**Lipids and acylcarnitines in serum of first-lactation Simmental dairy cows on day 7, control feed**

First-lactation Simmental cows were sampled before the morning feeding in the first week of the moderate-grain phase of a feeding trial, with no additive in their feed. A targeted flow-injection MS/MS kit quantified cholesteryl esters, phosphatidylcholines, lysophosphatidylcholines, sphingomyelins, ceramides, di- and triglycerides and acylcarnitines. Lipids are reported at sum-composition or single-chain level.

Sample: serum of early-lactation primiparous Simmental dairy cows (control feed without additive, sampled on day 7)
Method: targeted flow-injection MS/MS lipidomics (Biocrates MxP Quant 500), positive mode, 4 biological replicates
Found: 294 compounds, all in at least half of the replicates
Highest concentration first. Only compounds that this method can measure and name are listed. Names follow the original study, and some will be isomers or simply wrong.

CE 18:2
PC 36:2
CE 18:3
PC 34:2
PC 36:1
SM 34:0;O2
PC 36:3
PC 34:1
PC 38:3
CE 16:0
CE 15:0
CE 20:5
PC O-36:2
PC 38:4
PC O-34:3
PC 32:3
SM 42:0;O2
CE 16:1
CE 20:4
PC 34:3
PC O-36:1
PC 36:4
PC O-34:2
CE 18:1
PC 40:5
PC 38:5
SM 32:1;O3
PC O-34:1
CE 17:1
LPC 18:0
LPC 18:2
SM 34:1;O2
CE 14:0
PC O-36:3
PC 40:4
SM 36:0;O2
PC 32:2
SM 40:1;O3
SM 34:1;O3
LPC 16:0
PC O-32:2
LPC 18:1
PC 32:1
DG 16:0_16:0
PC 32:0
PC 36:0
TG 18:2_36:3
PC 36:5
PC 38:1
PC O-36:4
CE 17:0
PC 40:3
TG 18:1_34:1
PC O-38:3
CE 20:3
TG 18:2_36:4
SM 42:1;O2
PC 34:4
TG 18:1_36:3
PC 40:6
PC O-32:1
TG 18:1_36:2
SM 40:2;O3
TG 20:1_31:0
PC O-34:0
PC O-38:4
PC 38:0
PC O-38:2
SM 36:1;O2
TG 18:1_32:0
PC O-36:5
TG 18:1_36:1
PC O-38:6
PC O-38:1
Carnitine
TG 16:0_34:1
PC 38:6
TG 16:0_32:0
TG 18:0_32:0
TG 18:2_36:2
TG 18:1_36:4
TG 16:0_34:0
TG 18:1_36:0
PC O-38:5
TG 16:0_36:2
PC 36:6
TG 18:0_36:2
PC O-36:0
PC 30:0
PC O-40:5
PC 28:1
TG 18:2_31:0
PC O-38:0
TG 16:0_36:3
CE 18:0
TG 18:1_34:2
TG 18:0_30:0
TG 18:2_34:1
TG 18:0_36:1
TG 18:2_34:2
TG 16:0_32:1
CE 15:1
TG 18:1_33:0
LPC 28:0
TG 14:0_34:0
DG 16:1_18:1
LPC 14:0
TG 16:0_34:2
TG 18:0_32:1
TG 20:0_34:1
CE 22:6
LPC 20:3
PC O-30:1
TG 18:2_34:0
TG 18:1_31:0
TG 18:0_36:3
TG 18:0_34:2
TG 16:0_36:4
PC 42:5
TG 18:1_30:0
TG 18:1_32:1
PC O-40:4
TG 18:2_36:1
LPC 28:1
LPC 17:0
TG 16:0_38:7
LPC 20:4
PC 26:0
TG 18:2_36:0
CE 20:1
TG 16:0_33:1
PC O-40:6
PC O-40:2
TG 18:0_38:7
SM 42:1;O3
PC O-40:3
TG 16:1_34:1
TG 16:1_32:0
DG 16:0_20:0
TG 18:1_33:1
CAR 2:0
TG 16:1_32:1
TG 18:2_32:0
TG 14:0_36:1
LPC 26:0
TG 16:0_35:1
CE 22:5
PC O-30:0
TG 18:0_36:4
TG 16:1_34:0
DG 18:1_18:2
TG 14:0_34:1
TG 18:1_38:7
TG 17:0_34:1
Hex2Cer 18:1;O2/16:0
TG 16:0_38:1
PC O-42:0
LPC 16:1
PC O-42:5
DG 18:2_18:2
TG 18:0_30:1
Hex3Cer 18:1;O2/16:0
TG 16:1_33:1
TG 18:3_34:0
TG 18:0_34:3
PC 42:6
TG 16:1_30:1
TG 16:1_36:1
DG 16:0_18:1
TG 16:1_34:2
TG 18:2_30:0
TG 18:2_33:0
PC O-40:1
TG 18:1_34:3
TG 18:1_30:1
TG 16:1_36:2
PC 40:2
TG 17:0_32:1
TG 14:0_34:2
TG 18:1_28:1
TG 16:0_32:2
TG 18:2_32:1
TG 16:0_38:2
CE 14:1
TG 16:0_35:2
TG 16:1_28:0
PC O-30:2
TG 16:1_32:2
TG 16:0_33:2
TG 16:0_28:1
TG 14:0_36:2
TG 18:2_33:1
TG 18:1_32:2
TG 16:0_34:3
TG 17:1_34:1
PC O-42:4
TG 18:0_32:2
TG 18:3_36:2
PC O-42:3
TG 17:0_34:2
PC 40:1
LPC 26:1
TG 17:1_32:1
TG 18:1_33:2
PC O-42:1
CAR 12:0;DC
CAR 3:0
TG 18:1_38:5
LPC 24:0
TG 18:3_34:1
PC O-42:2
TG 18:2_35:1
Cer 18:1;O2/23:0
TG 18:1_35:2
Cer 18:1;O2/24:0
DG 18:1_18:1
TG 18:2_34:3
TG 14:0_35:1
SM 44:0;O2
TG 18:2_32:2
DG 18:1_20:0
CAR 10:2
PC 42:2
TG 22:5_32:0
DG 18:1_22:6
PC 42:4
PC 30:2
Cer 18:1;O2/16:0
TG 18:2_33:2
DG 14:0_20:0
TG 17:1_34:2
TG 20:1_24:3
TG 14:0_36:3
PC 24:0
TG 18:1_36:5
TG 20:5_34:1
HexCer 18:1;O2/23:0
Cer 18:1;O2/24:1
PC 42:1
SM 44:1;O2
TG 18:1_26:0
PC O-44:3
TG 16:1_36:3
PC O-44:4
HexCer 18:1;O2/16:0
PC 42:0
Cer 18:1;O2/22:0
PC O-44:5
CAR 8:0
PC O-44:6
TG 18:3_36:1
TG 18:0_36:5
TG 18:3_36:3
TG 18:2_30:1
CAR 4:0
CAR 10:0
HexCer 18:1;O2/24:0
CAR 3:0;OH
Cer 18:1;O2/18:0
Hex2Cer 18:1;O2/18:0
DG 18:1_18:4
CAR 12:0
Hex2Cer 18:1;O2/24:0
CAR 5:0
DG 18:1_20:1
SM 38:2;O2
CAR 10:1
CAR 5:0;OH or CAR 4:0;DC;Me
Cer 18:1;O2/25:0
CAR 5:0;DC or CAR 6:0;OH
CAR 12:1
Cer 18:0;O2/18:0
CAR 5:1
CAR 14:0
CAR 14:2
TG 16:0_35:3
CAR 16:0
CAR 18:1
CAR 6:0 or CAR 4:1;DC
CAR 18:0
CAR 5:0;DC;Me
CAR 3:0;O2 or CAR 4:0;O
CAR 9:0
CAR 16:0;OH
CAR 7:0;DC
CAR 16:1
CAR 18:2
CAR 14:2;OH
CAR 14:1;OH
CAR 16:2
CAR 16:2;OH
CAR 14:1
CAR 16:1;OH
CAR 18:1;OH

The largest entries are cholesteryl esters of linoleic and linolenic acid together with PC 36:2 and PC 34:2, a pattern typical of bovine plasma, in which most lipid is carried in high-density lipoproteins. Triglycerides rank relatively low, consistent with the rapid uptake of fat by the lactating udder.